Chlorocebus sabaeus PMM2 Phosphomannomutase

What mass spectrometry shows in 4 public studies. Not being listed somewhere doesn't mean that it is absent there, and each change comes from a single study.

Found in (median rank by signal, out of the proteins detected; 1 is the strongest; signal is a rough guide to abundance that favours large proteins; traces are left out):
COS-7 cells  #1400 of 7900 (1 study)
Vero E6 cells (Chlorocebus sabaeus with Severe acute respiratory syndrome coronavirus 2)  #1900 of 4400 (3 studies, 1900 to 2400)
Vero E6 cells  #2500 of 5100 (2 studies, 2400 to 2600)